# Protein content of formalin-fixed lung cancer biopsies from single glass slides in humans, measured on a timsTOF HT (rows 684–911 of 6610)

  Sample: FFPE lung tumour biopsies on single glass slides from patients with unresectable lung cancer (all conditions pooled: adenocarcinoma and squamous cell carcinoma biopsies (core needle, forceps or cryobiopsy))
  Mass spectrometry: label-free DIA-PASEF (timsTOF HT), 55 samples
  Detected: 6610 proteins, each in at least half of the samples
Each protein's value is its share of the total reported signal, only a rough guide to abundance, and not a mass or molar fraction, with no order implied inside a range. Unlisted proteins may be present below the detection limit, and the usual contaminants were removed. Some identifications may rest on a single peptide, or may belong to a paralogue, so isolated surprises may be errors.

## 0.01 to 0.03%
gene,protein name
AARS1,"Alanine--tRNA ligase, cytoplasmic"
ACAT1,"Acetyl-CoA acetyltransferase, mitochondrial"
ADD1,Alpha-adducin
ADSS2,Adenylosuccinate synthetase isozyme 2
AEBP1,Adipocyte enhancer-binding protein 1
AGTRAP,Type-1 angiotensin II receptor-associated protein
AIMP1,Aminoacyl tRNA synthase complex-interacting multifunctional protein 1
AK1,Adenylate kinase isoenzyme 1
ALCAM,CD166 antigen
ALDH3A2,Aldehyde dehydrogenase family 3 member A2
ANP32E,Acidic leucine-rich nuclear phosphoprotein 32 family member E
ANXA8L1,Annexin A8-like protein 1
AP2A1,AP-2 complex subunit alpha-1
APOD,Apolipoprotein D
ARF6,ADP-ribosylation factor 6
ARFIP1,Arfaptin-1
ARHGAP29,Rho GTPase-activating protein 29
ARHGDIB,Rho GDP-dissociation inhibitor 2
ARPC1B,Actin-related protein 2/3 complex subunit 1B
ASAH1,Acid ceramidase
ATL3,Atlastin-3
ATP1B1,Sodium/potassium-transporting ATPase subunit beta-1
ATP5MG,"ATP synthase F(0) complex subunit g, mitochondrial"
ATP6V1G1,V-type proton ATPase subunit G 1
AZU1,Azurocidin
B2M,Beta-2-microglobulin
BANF1,Barrier-to-autointegration factor
BASP1,Brain acid soluble protein 1
BTF3L4,Transcription factor BTF3 homolog 4
C1QB,Complement C1q subcomponent subunit B
C1QC,Complement C1q subcomponent subunit C
CACNA1G,Voltage-dependent T-type calcium channel subunit alpha-1G
CAD,Multifunctional protein CAD
CAPN2,Calpain-2 catalytic subunit
CAPZA1,F-actin-capping protein subunit alpha-1
CBX3,Chromobox protein homolog 3
CCAR2,Cell cycle and apoptosis regulator protein 2
CCT2,T-complex protein 1 subunit beta
CCT6B,T-complex protein 1 subunit zeta-2
CCT7,T-complex protein 1 subunit eta
CLTB,Clathrin light chain B
CMC1,COX assembly mitochondrial protein homolog
CNN1,Calponin-1
CNN3,Calponin-3
CNP,"2',3'-cyclic-nucleotide 3'-phosphodiesterase"
COL18A1,Collagen alpha-1(XVIII) chain
COLGALT1,Procollagen galactosyltransferase 1
CORO1C,Coronin-1C
CSK,Tyrosine-protein kinase CSK
CSTF2,Cleavage stimulation factor subunit 2
CYFIP1,Cytoplasmic FMR1-interacting protein 1
CYRIB,CYFIP-related Rac1 interactor B
DBI,Acyl-CoA-binding protein
DDX1,ATP-dependent RNA helicase DDX1
DEK,Protein DEK
DNAJB1,DnaJ homolog subfamily B member 1
DNAJB11,DnaJ homolog subfamily B member 11
DNAJC8,DnaJ homolog subfamily C member 8
DNM2,Dynamin-2
DPM1,Dolichol-phosphate mannosyltransferase subunit 1
DR1,Protein Dr1
ECHS1,"Enoyl-CoA hydratase, mitochondrial"
EDF1,Endothelial differentiation-related factor 1
EHD2,EH domain-containing protein 2
EHD3,EH domain-containing protein 3
EIF1,Eukaryotic translation initiation factor 1
EIF2S2,Eukaryotic translation initiation factor 2 subunit 2
EIF3I,Eukaryotic translation initiation factor 3 subunit I
EIF3K,Eukaryotic translation initiation factor 3 subunit K
EIF3L,Eukaryotic translation initiation factor 3 subunit L
EIF4A2,Eukaryotic initiation factor 4A-II
EIF4A3,Eukaryotic initiation factor 4A-III
EIF4B,Eukaryotic translation initiation factor 4B
EPRS1,Bifunctional glutamate/proline--tRNA ligase
ERLIN2,Erlin-2
ESYT1,Extended synaptotagmin-1
FABP5,Fatty acid-binding protein 5
FASN,Fatty acid synthase
FBLN1,Fibulin-1
FKBP4,Peptidyl-prolyl cis-trans isomerase FKBP4
FLOT2,Flotillin-2
FTH1,Ferritin heavy chain
G3BP1,Ras GTPase-activating protein-binding protein 1
G6PD,Glucose-6-phosphate 1-dehydrogenase
GCLC,Glutamate--cysteine ligase catalytic subunit
GCN1,Stalled ribosome sensor GCN1
GFPT1,Glutamine--fructose-6-phosphate aminotransferase [isomerizing] 1
GMPS,GMP synthase [glutamine-hydrolyzing]
GNG12,Guanine nucleotide-binding protein G(I)/G(S)/G(O) subunit gamma-12
GP1BB,Platelet glycoprotein Ib beta chain
GSR,"Glutathione reductase, mitochondrial"
GYG1,Glycogenin-1
HDAC1,Histone deacetylase 1
HDGF,Hepatoma-derived growth factor
HIBADH,"3-hydroxyisobutyrate dehydrogenase, mitochondrial"
HLA-DRA,"HLA class II histocompatibility antigen, DR alpha chain"
HLA-DRB1,"HLA class II histocompatibility antigen, DRB1 beta chain"
HM13,Signal peptide peptidase
HMGB2,High mobility group protein B2
HNRNPA0,Heterogeneous nuclear ribonucleoprotein A0
HPRT1,Hypoxanthine-guanine phosphoribosyltransferase
HPX,Hemopexin
HSD17B10,3-hydroxyacyl-CoA dehydrogenase type-2
HSPH1,Heat shock protein 105 kDa
HVCN1,Voltage-gated hydrogen channel 1
IFI16,Gamma-interferon-inducible protein 16
IGLL5,Immunoglobulin lambda-like polypeptide 5
IMMT,MICOS complex subunit MIC60
ITGAM,Integrin alpha-M
ITGB1,Integrin beta-1
ITGB2,Integrin beta-2
ITIH2,Inter-alpha-trypsin inhibitor heavy chain H2
KARS1,Lysine--tRNA ligase
KIF5B,Kinesin-1 heavy chain
LAMB1,Laminin subunit beta-1
LARS1,"Leucine--tRNA ligase, cytoplasmic"
LEMD2,LEM domain-containing protein 2
LIMA1,LIM domain and actin-binding protein 1
LSM3,U6 snRNA-associated Sm-like protein LSm3
MAGOHB,Protein mago nashi homolog 2
ME2,"NAD-dependent malic enzyme, mitochondrial"
MMP9,Matrix metalloproteinase-9
MYO1C,Unconventional myosin-Ic
NAPA,Alpha-soluble NSF attachment protein
NARS1,"Asparagine--tRNA ligase, cytoplasmic"
NDRG1,Protein NDRG1
NDUFA4,Cytochrome c oxidase subunit NDUFA4
NDUFA5,NADH dehydrogenase [ubiquinone] 1 alpha subcomplex subunit 5
NDUFB10,NADH dehydrogenase [ubiquinone] 1 beta subcomplex subunit 10
NDUFB9,NADH dehydrogenase [ubiquinone] 1 beta subcomplex subunit 9
NDUFS2,"NADH dehydrogenase [ubiquinone] iron-sulfur protein 2, mitochondrial"
NNT,"NAD(P) transhydrogenase, mitochondrial"
NOP56,Nucleolar protein 56
NSF,Vesicle-fusing ATPase
NSFL1C,NSFL1 cofactor p47
NUDT5,ADP-sugar pyrophosphatase
NUMA1,Nuclear mitotic apparatus protein 1
NUP93,Nuclear pore complex protein Nup93
OCIAD1,OCIA domain-containing protein 1
OGDH,2-oxoglutarate dehydrogenase complex component E1
PAFAH1B1,Platelet-activating factor acetylhydrolase IB subunit beta
PCBP1,Poly(rC)-binding protein 1
PCNA,Proliferating cell nuclear antigen
PDHA1,"Pyruvate dehydrogenase E1 component subunit alpha, somatic form, mitochondrial"
PFDN6,Prefoldin subunit 6
PGM2,Phosphopentomutase
PGRMC1,Membrane-associated progesterone receptor component 1
PHGDH,D-3-phosphoglycerate dehydrogenase
PLG,Plasminogen
PLOD3,Multifunctional procollagen lysine hydroxylase and glycosyltransferase LH3
PNP,Purine nucleoside phosphorylase
PPP1R7,Protein phosphatase 1 regulatory subunit 7
PPP2R1A,Serine/threonine-protein phosphatase 2A 65 kDa regulatory subunit A alpha isoform
PRKAR1A,cAMP-dependent protein kinase type I-alpha regulatory subunit
PRPF19,Pre-mRNA-processing factor 19
PSMA3,Proteasome subunit alpha type-3
PSMA6,Proteasome subunit alpha type-6
PSMB4,Proteasome subunit beta type-4
PSMC5,26S proteasome regulatory subunit 8
PSMC6,26S proteasome regulatory subunit 10B
PSMD1,26S proteasome non-ATPase regulatory subunit 1
PSMD3,26S proteasome non-ATPase regulatory subunit 3
PSMD4,26S proteasome non-ATPase regulatory subunit 4
PTPRC,Receptor-type tyrosine-protein phosphatase C
QKI,KH domain-containing RNA-binding protein QKI
RAB18,Ras-related protein Rab-18
RAD23B,UV excision repair protein RAD23 homolog B
RALY,RNA-binding protein Raly
RANBP1,Ran-specific GTPase-activating protein
RARS1,"Arginine--tRNA ligase, cytoplasmic"
RBM14,RNA-binding protein 14
RBM39,RNA-binding protein 39
RNASE3,Eosinophil cationic protein
RPL12,Large ribosomal subunit protein uL11
RPL24,Large ribosomal subunit protein eL24
RPL3,Large ribosomal subunit protein uL3
RPS2,Small ribosomal subunit protein uS5
RPS23,Small ribosomal subunit protein uS12
RPS5,Small ribosomal subunit protein uS7
RTRAF,"RNA transcription, translation and transport factor protein"
S100A2,Protein S100-A2
S100P,Protein S100-P
SARS2,"Serine--tRNA ligase, mitochondrial"
SDHB,"Succinate dehydrogenase [ubiquinone] iron-sulfur subunit, mitochondrial"
SEC61G,Protein transport protein Sec61 subunit gamma
SELENOI,Ethanolaminephosphotransferase 1
SEPTIN7,Septin-7
SERPINB9,Serpin B9
SERPINF2,Alpha-2-antiplasmin
SF1,Splicing factor 1
SF3A1,Splicing factor 3A subunit 1
SH3BGRL3,SH3 domain-binding glutamic acid-rich-like protein 3
SLC25A5,ADP/ATP translocase 2
SNRPA1,U2 small nuclear ribonucleoprotein A'
SNRPG,Small nuclear ribonucleoprotein G
SNU13,NHP2-like protein 1
SNX2,Sorting nexin-2
SNX3,Sorting nexin-3
SOD1,Superoxide dismutase [Cu-Zn]
SRP14,Signal recognition particle 14 kDa protein
SRPRB,Signal recognition particle receptor subunit beta
SRSF10,Serine/arginine-rich splicing factor 10
SRSF2,Serine/arginine-rich splicing factor 2
SRSF7,Serine/arginine-rich splicing factor 7
SSBP1,"Single-stranded DNA-binding protein, mitochondrial"
SSRP1,FACT complex subunit SSRP1
STRAP,Serine-threonine kinase receptor-associated protein
STT3B,Dolichyl-diphosphooligosaccharide--protein glycosyltransferase subunit STT3B
SUPT16H,FACT complex subunit SPT16
TACSTD2,Tumor-associated calcium signal transducer 2
TAX1BP3,Tax1-binding protein 3
TBCA,Tubulin-specific chaperone A
TCF25,Ribosome quality control complex subunit TCF25
TFG,Protein TFG
TM9SF2,Transmembrane 9 superfamily member 2
TOR1AIP1,Torsin-1A-interacting protein 1
TPPP3,Tubulin polymerization-promoting protein family member 3
TRAP1,"Heat shock protein 75 kDa, mitochondrial"
TST,Thiosulfate sulfurtransferase
TTR,Transthyretin
U2AF2,Splicing factor U2AF 65 kDa subunit
UBE2K,Ubiquitin-conjugating enzyme E2 K
UGP2,UTP--glucose-1-phosphate uridylyltransferase
USO1,General vesicular transport factor p115
USP5,Ubiquitin carboxyl-terminal hydrolase 5
WARS1,"Tryptophan--tRNA ligase, cytoplasmic"
ZNF692,Zinc finger protein 692
ZYX,Zyxin